Title: Rattus norvegicus Copper-transporting ATPase 2 (Atp7b)

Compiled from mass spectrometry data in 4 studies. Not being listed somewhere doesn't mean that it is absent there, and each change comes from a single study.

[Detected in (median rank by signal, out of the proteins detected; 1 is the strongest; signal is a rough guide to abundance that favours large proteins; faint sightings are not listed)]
- blood	no. 220 of 1400 (1 study)
- submandibular gland	no. 1500 of 4700 (1 study)
- liver	no. 2300 of 5300 (2 studies, 2100 to 2600)